**TPT (Triose phosphate/phosphate translocator TPT, chloroplastic) in Oryza sativa**

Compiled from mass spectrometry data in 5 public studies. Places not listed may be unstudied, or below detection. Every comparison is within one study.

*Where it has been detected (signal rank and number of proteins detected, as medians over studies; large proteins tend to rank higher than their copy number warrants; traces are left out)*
- leaf (Oryza sativa with Magnaporthe oryzae); rank 690 of 2300 (1 study)
- leaf; rank 1100 of 4500 (4 studies, 62 to 1800)
- seedling; rank 2400 of 4200 (1 study)